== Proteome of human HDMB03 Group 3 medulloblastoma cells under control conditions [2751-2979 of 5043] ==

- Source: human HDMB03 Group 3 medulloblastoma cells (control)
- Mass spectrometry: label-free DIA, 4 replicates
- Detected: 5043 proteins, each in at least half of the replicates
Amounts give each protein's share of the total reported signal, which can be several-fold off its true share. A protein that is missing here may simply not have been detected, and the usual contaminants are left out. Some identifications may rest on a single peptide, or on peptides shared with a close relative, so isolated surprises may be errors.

EHMT2 (Histone-lysine N-methyltransferase EHMT2) [Q96KQ7]: 39 ppm; AGPS (Alkyldihydroxyacetonephosphate synthase, peroxisomal) [O00116]: 39 ppm; PRIM1 (DNA primase small subunit) [P49642]: 39 ppm; PLA2G4A (Cytosolic phospholipase A2) [P47712]: 38 ppm; RPS6KB1 (Ribosomal protein S6 kinase beta-1) [P23443]: 38 ppm; MAP2K6 (Dual specificity mitogen-activated protein kinase kinase 6) [P52564]: 38 ppm; FKBP14 (Peptidyl-prolyl cis-trans isomerase FKBP14) [Q9NWM8]: 38 ppm; SACS (Sacsin) [Q9NZJ4]: 38 ppm; LRRFIP1 (Leucine-rich repeat flightless-interacting protein 1) [Q32MZ4]: 38 ppm; MRPS24 (Small ribosomal subunit protein uS3m) [Q96EL2]: 38 ppm; GIGYF2 (GRB10-interacting GYF protein 2) [Q6Y7W6]: 38 ppm; PPP2R5E (Serine/threonine-protein phosphatase 2A 56 kDa regulatory subunit epsilon isoform) [Q16537]: 38 ppm; KCNH8 (Voltage-gated delayed rectifier potassium channel KCNH8) [Q96L42]: 38 ppm; TPM1 (Tropomyosin alpha-1 chain) [P09493]: 38 ppm; NDUFB1 (NADH dehydrogenase [ubiquinone] 1 beta subcomplex subunit 1) [O75438]: 38 ppm; PURA (Transcriptional activator protein Pur-alpha) [Q00577]: 38 ppm; ALCAM (CD166 antigen) [Q13740]: 38 ppm; ARFGEF1 (Brefeldin A-inhibited guanine nucleotide-exchange protein 1) [Q9Y6D6]: 38 ppm; ATPAF1 (ATP synthase mitochondrial F1 complex assembly factor 1) [Q5TC12]: 38 ppm; CUL4B (Cullin-4B) [Q13620]: 38 ppm; STAT5B (Signal transducer and activator of transcription 5B) [P51692]: 38 ppm; UBR7 (Putative E3 ubiquitin-protein ligase UBR7) [Q8N806]: 38 ppm; PLK1 (Serine/threonine-protein kinase PLK1) [P53350]: 38 ppm; RBM3 (RNA-binding protein 3) [P98179]: 38 ppm; FAF2 (FAS-associated factor 2) [Q96CS3]: 38 ppm; PLCB3 (1-phosphatidylinositol 4,5-bisphosphate phosphodiesterase beta-3) [Q01970]: 38 ppm; DNAJC10 (DnaJ homolog subfamily C member 10) [Q8IXB1]: 38 ppm.
DOCK9 (Dedicator of cytokinesis protein 9) [Q9BZ29]: 38 ppm; CLPTM1L (Lipid scramblase CLPTM1L) [Q96KA5]: 38 ppm; IRF2BP1 (Interferon regulatory factor 2-binding protein 1) [Q8IU81]: 38 ppm; PIP4K2C (Phosphatidylinositol 5-phosphate 4-kinase type-2 gamma) [Q8TBX8]: 38 ppm; ASH2L (Set1/Ash2 histone methyltransferase complex subunit ASH2) [Q9UBL3]: 38 ppm; GGA3 (ADP-ribosylation factor-binding protein GGA3) [Q9NZ52]: 38 ppm; ZNG1A (Zinc-regulated GTPase metalloprotein activator 1A) [Q9BRT8]: 38 ppm; RPP38 (Ribonuclease P protein subunit p38) [P78345]: 38 ppm; PPP4R1 (Serine/threonine-protein phosphatase 4 regulatory subunit 1) [Q8TF05]: 38 ppm; FKBP10 (Peptidyl-prolyl cis-trans isomerase FKBP10) [Q96AY3]: 38 ppm; MTA3 (Metastasis-associated protein MTA3) [Q9BTC8]: 38 ppm; DOCK7 (Dedicator of cytokinesis protein 7) [Q96N67]: 38 ppm; PLEC (Plectin) [Q15149]: 38 ppm; CYP27A1 (Sterol 26-hydroxylase, mitochondrial) [Q02318]: 38 ppm; G6PD (Glucose-6-phosphate 1-dehydrogenase) [P11413]: 38 ppm; RPAP3 (RNA polymerase II-associated protein 3) [Q9H6T3]: 38 ppm; MTMR2 (Phosphatidylinositol-3,5-bisphosphate 3-phosphatase MTMR2) [Q13614]: 38 ppm; PMF1 (Polyamine-modulated factor 1) [Q6P1K2]: 38 ppm; PSMD10 (26S proteasome non-ATPase regulatory subunit 10) [O75832]: 38 ppm; TP53BP1 (TP53-binding protein 1) [Q12888]: 38 ppm; EXOC4 (Exocyst complex component 4) [Q96A65]: 38 ppm; PTDSS1 (Phosphatidylserine synthase 1) [P48651]: 37 ppm; DLG1 (Disks large homolog 1) [Q12959]: 37 ppm; VPS53 (Vacuolar protein sorting-associated protein 53 homolog) [Q5VIR6]: 37 ppm; DHPS (Deoxyhypusine synthase) [P49366]: 37 ppm; NHLRC2 (NHL repeat-containing protein 2) [Q8NBF2]: 37 ppm; KIF2C (Kinesin-like protein KIF2C) [Q99661]: 37 ppm.
IFT25 (Intraflagellar transport protein 25 homolog) [Q9Y547]: 37 ppm; NIBAN3 (Protein Niban 3) [Q86XR2]: 37 ppm; CBFB (Core-binding factor subunit beta) [Q13951]: 37 ppm; SCAMP1 (Secretory carrier-associated membrane protein 1) [O15126]: 37 ppm; SKIC2 (Superkiller complex protein 2) [Q15477]: 37 ppm; ARF6 (ADP-ribosylation factor 6) [P62330]: 37 ppm; TSPAN13 (Tetraspanin-13) [O95857]: 37 ppm; GOLT1B (Vesicle transport protein GOT1B) [Q9Y3E0]: 37 ppm; PPP1R12A (Protein phosphatase 1 regulatory subunit 12A) [O14974]: 37 ppm; TMEM147 (BOS complex subunit TMEM147) [Q9BVK8]: 37 ppm; NUDT9 (ADP-ribose pyrophosphatase, mitochondrial) [Q9BW91]: 37 ppm; PEG10 (Retrotransposon-derived protein PEG10) [Q86TG7]: 37 ppm; CENPU (Centromere protein U) [Q71F23]: 37 ppm; POLR3C (DNA-directed RNA polymerase III subunit RPC3) [Q9BUI4]: 37 ppm; ZNF593 (Zinc finger protein 593) [O00488]: 37 ppm; DCAF1 (DDB1- and CUL4-associated factor 1) [Q9Y4B6]: 37 ppm; PHPT1 (14 kDa phosphohistidine phosphatase) [Q9NRX4]: 37 ppm; GMNN (Geminin) [O75496]: 37 ppm; AMPD3 (AMP deaminase 3) [Q01432]: 37 ppm; MICOS13 (MICOS complex subunit MIC13) [Q5XKP0]: 37 ppm; ARK2N (Protein ARK2N) [Q96B23]: 37 ppm; PPP4R2 (Serine/threonine-protein phosphatase 4 regulatory subunit 2) [Q9NY27]: 37 ppm; SLC25A19 (Mitochondrial thiamine pyrophosphate carrier) [Q9HC21]: 37 ppm; CIP2A (Protein CIP2A) [Q8TCG1]: 37 ppm; SNX2 (Sorting nexin-2) [O60749]: 37 ppm; ORC2 (Origin recognition complex subunit 2) [Q13416]: 37 ppm; PTPRA (Receptor-type tyrosine-protein phosphatase alpha) [P18433]: 37 ppm.
SEC16A (Protein transport protein Sec16A) [O15027]: 37 ppm; MEX3A (RNA-binding protein MEX3A) [A1L020]: 37 ppm; ORC5 (Origin recognition complex subunit 5) [O43913]: 37 ppm; SSU72 (RNA polymerase II subunit A C-terminal domain phosphatase SSU72) [Q9NP77]: 37 ppm; FOXRED1 (FAD-dependent oxidoreductase domain-containing protein 1) [Q96CU9]: 37 ppm; USP9X (Ubiquitin carboxyl-terminal hydrolase 9X) [Q93008]: 37 ppm; AMER2 (APC membrane recruitment protein 2) [Q8N7J2]: 37 ppm; PPP1R8 (Nuclear inhibitor of protein phosphatase 1) [Q12972]: 37 ppm; SMC6 (Structural maintenance of chromosomes protein 6) [Q96SB8]: 37 ppm; WDR70 (WD repeat-containing protein 70) [Q9NW82]: 37 ppm; UBE2Q1 (Ubiquitin-conjugating enzyme E2 Q1) [Q7Z7E8]: 36 ppm; URB2 (Unhealthy ribosome biogenesis protein 2 homolog) [Q14146]: 36 ppm; MT3 (Metallothionein-3) [P25713]: 36 ppm; CLINT1 (Clathrin interactor 1) [Q14677]: 36 ppm; URI1 (Unconventional prefoldin RPB5 interactor 1) [O94763]: 36 ppm; MRPL57 (Large ribosomal subunit protein mL63) [Q9BQC6]: 36 ppm; CHD1 (Chromodomain-helicase-DNA-binding protein 1) [O14646]: 36 ppm; HAGH (Hydroxyacylglutathione hydrolase, mitochondrial) [Q16775]: 36 ppm; AKT3 (RAC-gamma serine/threonine-protein kinase) [Q9Y243]: 36 ppm; VTA1 (Vacuolar protein sorting-associated protein VTA1 homolog) [Q9NP79]: 36 ppm; KIAA1143 (Uncharacterized protein KIAA1143) [Q96AT1]: 36 ppm; SZRD1 (SUZ RNA-binding domain-containing) [Q7Z422]: 36 ppm; ABCF3 (ATP-binding cassette sub-family F member 3) [Q9NUQ8]: 36 ppm; TUBGCP2 (Gamma-tubulin complex component 2) [Q9BSJ2]: 36 ppm; PNPO (Pyridoxine-5'-phosphate oxidase) [Q9NVS9]: 36 ppm, found in 3 of 4; NCOR2 (Nuclear receptor corepressor 2) [Q9Y618]: 36 ppm; RBM12B (RNA-binding protein 12B) [Q8IXT5]: 36 ppm.
HIRA (Protein HIRA) [P54198]: 36 ppm; PKP4 (Plakophilin-4) [Q99569]: 36 ppm; PPOX (Protoporphyrinogen oxidase) [P50336]: 36 ppm; CACNA2D1 (Voltage-dependent calcium channel subunit alpha-2/delta-1) [P54289]: 36 ppm; PAXBP1 (PAX3- and PAX7-binding protein 1) [Q9Y5B6]: 36 ppm; PBRM1 (Protein polybromo-1) [Q86U86]: 36 ppm; DPY19L1 (Protein C-mannosyl-transferase DPY19L1) [Q2PZI1]: 36 ppm; MRPL54 (Large ribosomal subunit protein mL54) [Q6P161]: 36 ppm, found in 3 of 4; TLK1 (Serine/threonine-protein kinase tousled-like 1) [Q9UKI8]: 36 ppm; MICOS10 (MICOS complex subunit MIC10) [Q5TGZ0]: 36 ppm; UBE2D1/UBE2D4 (Ubiquitin-conjugating enzyme E2 D1) [P51668]: 36 ppm; CDC16 (Cell division cycle protein 16 homolog) [Q13042]: 36 ppm; CCDC47 (PAT complex subunit CCDC47) [Q96A33]: 36 ppm; RNF40 (E3 ubiquitin-protein ligase BRE1B) [O75150]: 36 ppm; DHCR24 (Delta(24)-sterol reductase) [Q15392]: 36 ppm; GBA1 (Lysosomal acid glucosylceramidase) [P04062]: 36 ppm; USP47 (Ubiquitin carboxyl-terminal hydrolase 47) [Q96K76]: 36 ppm; POLA1 (DNA polymerase alpha catalytic subunit) [P09884]: 36 ppm; MTX3 (Metaxin-3) [Q5HYI7]: 36 ppm; COPS7B (COP9 signalosome complex subunit 7b) [Q9H9Q2]: 36 ppm; COIL (Coilin) [P38432]: 36 ppm; MRPS10 (Small ribosomal subunit protein uS10m) [P82664]: 36 ppm; NME7 (Nucleoside diphosphate kinase homolog 7) [Q9Y5B8]: 36 ppm; POLR1B (DNA-directed RNA polymerase I subunit RPA2) [Q9H9Y6]: 35 ppm; FAM210A (Protein FAM210A) [Q96ND0]: 35 ppm; POLR2I (DNA-directed RNA polymerase II subunit RPB9) [P36954]: 35 ppm; SPATS2L (SPATS2-like protein) [Q9NUQ6]: 35 ppm.
ENOSF1 (Mitochondrial enolase superfamily member 1) [Q7L5Y1]: 35 ppm; GUSB (Beta-glucuronidase) [P08236]: 35 ppm; AGAP3 (Arf-GAP with GTPase, ANK repeat and PH domain-containing protein 3) [Q96P47]: 35 ppm; SNX9 (Sorting nexin-9) [Q9Y5X1]: 35 ppm; DDAH2 (Putative hydrolase DDAH2) [O95865]: 35 ppm; TOMM22 (Mitochondrial import receptor subunit TOM22 homolog) [Q9NS69]: 35 ppm; CDC23 (Cell division cycle protein 23 homolog) [Q9UJX2]: 35 ppm; SLC39A10 (Zinc transporter ZIP10) [Q9ULF5]: 35 ppm; ZC3HAV1L (Zinc finger CCCH-type antiviral protein 1-like) [Q96H79]: 35 ppm; NR2F2 (COUP transcription factor 2) [P24468]: 35 ppm; GNB4 (Guanine nucleotide-binding protein subunit beta-4) [Q9HAV0]: 35 ppm; JSRP1 (Junctional sarcoplasmic reticulum protein 1) [Q96MG2]: 35 ppm; RAB4A (Ras-related protein Rab-4A) [P20338]: 35 ppm; LSG1 (Large subunit GTPase 1 homolog) [Q9H089]: 35 ppm; CLMN (Calmin) [Q96JQ2]: 35 ppm; ATRX (Transcriptional regulator ATRX) [P46100]: 35 ppm; URB1 (Nucleolar pre-ribosomal-associated protein 1) [O60287]: 35 ppm; LIPA (Lysosomal acid lipase/cholesteryl ester hydrolase) [P38571]: 35 ppm; TP53BP2 (Apoptosis-stimulating of p53 protein 2) [Q13625]: 35 ppm; PNMA2 (Paraneoplastic antigen Ma2) [Q9UL42]: 35 ppm; EIF4EBP1 (Eukaryotic translation initiation factor 4E-binding protein 1) [Q13541]: 35 ppm; AP3S1 (AP-3 complex subunit sigma-1) [Q92572]: 35 ppm; ATP6V1C1 (V-type proton ATPase subunit C 1) [P21283]: 35 ppm; FAM114A2 (Protein FAM114A2) [Q9NRY5]: 35 ppm; VPS28 (Vacuolar protein sorting-associated protein 28 homolog) [Q9UK41]: 35 ppm; LNPK (Endoplasmic reticulum junction formation protein lunapark) [Q9C0E8]: 35 ppm; YME1L1 (ATP-dependent zinc metalloprotease YME1L1) [Q96TA2]: 35 ppm.
OGA (Protein O-GlcNAcase) [O60502]: 35 ppm; SCO2 (Protein SCO2 homolog, mitochondrial) [O43819]: 35 ppm; TEX10 (Testis-expressed protein 10) [Q9NXF1]: 35 ppm; BAZ1A (Bromodomain adjacent to zinc finger domain protein 1A) [Q9NRL2]: 34 ppm; MSTO1 (Protein misato homolog 1) [Q9BUK6]: 34 ppm; MSMO1 (Methylsterol monooxygenase 1) [Q15800]: 34 ppm; VAMP2/VAMP3 (Vesicle-associated membrane protein 2) [P63027]: 34 ppm; MIPEP (Mitochondrial intermediate peptidase) [Q99797]: 34 ppm; GTPBP10 (GTP-binding protein 10) [A4D1E9]: 34 ppm; COPS8 (COP9 signalosome complex subunit 8) [Q99627]: 34 ppm; MAPKAPK2 (MAP kinase-activated protein kinase 2) [P49137]: 34 ppm; POFUT1 (GDP-fucose protein O-fucosyltransferase 1) [Q9H488]: 34 ppm; ISYNA1 (Inositol-3-phosphate synthase 1) [Q9NPH2]: 34 ppm; MTFR1L (Mitochondrial fission regulator 1-like) [Q9H019]: 34 ppm; THUMPD3 (tRNA (guanine(6)-N(2))-methyltransferase THUMP3) [Q9BV44]: 34 ppm; G6PC3 (Glucose-6-phosphatase 3) [Q9BUM1]: 34 ppm; PIR (Pirin) [O00625]: 34 ppm; TBP (TATA-box-binding protein) [P20226]: 34 ppm; TMCC1 (Transmembrane and coiled-coil domains protein 1) [O94876]: 34 ppm; MTIF2 (Translation initiation factor IF-2, mitochondrial) [P46199]: 34 ppm; NR3C1 (Glucocorticoid receptor) [P04150]: 34 ppm; SENP3 (Sentrin-specific protease 3) [Q9H4L4]: 34 ppm; RAMACL/RAMAC (RNA guanine-N7 methyltransferase-activating subunit-like protein) [A0A3B3IU46]: 34 ppm; ADPGK (ADP-dependent glucokinase) [Q9BRR6]: 34 ppm; POLR3E (DNA-directed RNA polymerase III subunit RPC5) [Q9NVU0]: 34 ppm; EHD1 (EH domain-containing protein 1) [Q9H4M9]: 34 ppm; GINS4 (DNA replication complex GINS protein SLD5) [Q9BRT9]: 34 ppm.
NIPBL (Nipped-B-like protein) [Q6KC79]: 34 ppm; ACOT2/ACOT1 (Acyl-coenzyme A thioesterase 2, mitochondrial) [P49753]: 34 ppm; CRK (Adapter molecule crk) [P46108]: 34 ppm; SNX3 (Sorting nexin-3) [O60493]: 34 ppm; FRA10AC1 (Protein FRA10AC1) [Q70Z53]: 34 ppm; ABCC4 (ATP-binding cassette sub-family C member 4) [O15439]: 34 ppm; ELP2 (Elongator complex protein 2) [Q6IA86]: 34 ppm; CHCHD1 (Small ribosomal subunit protein mS37) [Q96BP2]: 34 ppm; NAA30 (N-alpha-acetyltransferase 30) [Q147X3]: 34 ppm; THAP11 (THAP domain-containing protein 11) [Q96EK4]: 34 ppm; PLCG1 (1-phosphatidylinositol 4,5-bisphosphate phosphodiesterase gamma-1) [P19174]: 34 ppm; MLH1 (DNA mismatch repair protein Mlh1) [P40692]: 34 ppm; NOP53 (Ribosome biogenesis protein NOP53) [Q9NZM5]: 34 ppm; IAH1 (Isoamyl acetate-hydrolyzing esterase 1 homolog) [Q2TAA2]: 34 ppm; PTK2 (Focal adhesion kinase 1) [Q05397]: 34 ppm; CAMSAP3 (Calmodulin-regulated spectrin-associated protein 3) [Q9P1Y5]: 34 ppm; RBMX2 (RNA-binding motif protein, X-linked 2) [Q9Y388]: 34 ppm; UQCC1 (Ubiquinol-cytochrome c reductase complex assembly factor 1) [Q9NVA1]: 34 ppm; PPP6C (Serine/threonine-protein phosphatase 6 catalytic subunit) [O00743]: 34 ppm; GYG1 (Glycogenin-1) [P46976]: 34 ppm; VPS4B (Vacuolar protein sorting-associated protein 4B) [O75351]: 34 ppm; ADO (2-aminoethanethiol dioxygenase) [Q96SZ5]: 34 ppm; DLG3 (Disks large homolog 3) [Q92796]: 34 ppm; IBA57 (Iron-sulfur cluster assembly factor IBA57, mitochondrial) [Q5T440]: 34 ppm; PLXNB2 (Plexin-B2) [O15031]: 34 ppm; RABGGTB (Geranylgeranyl transferase type-2 subunit beta) [P53611]: 34 ppm; MECP2 (Methyl-CpG-binding protein 2) [P51608]: 34 ppm.
RCN3 (Reticulocalbin-3) [Q96D15]: 34 ppm; CACNA2D4 (Voltage-dependent calcium channel subunit alpha-2/delta-4) [Q7Z3S7]: 33 ppm; DMAP1 (DNA methyltransferase 1-associated protein 1) [Q9NPF5]: 33 ppm; C8orf82 (UPF0598 protein C8orf82) [Q6P1X6]: 33 ppm; ALDH5A1 (Succinate-semialdehyde dehydrogenase, mitochondrial) [P51649]: 33 ppm; NOM1 (Nucleolar MIF4G domain-containing protein 1) [Q5C9Z4]: 33 ppm; PSME4 (Proteasome activator complex subunit 4) [Q14997]: 33 ppm; ZC3HC1 (Zinc finger C3HC-type protein 1) [Q86WB0]: 33 ppm; POLA2 (DNA polymerase alpha subunit B) [Q14181]: 33 ppm; MYL6B (Myosin light chain 6B) [P14649]: 33 ppm; ELOA (Elongin-A) [Q14241]: 33 ppm; CPOX (Oxygen-dependent coproporphyrinogen-III oxidase, mitochondrial) [P36551]: 33 ppm; RBM19 (Probable RNA-binding protein 19) [Q9Y4C8]: 33 ppm.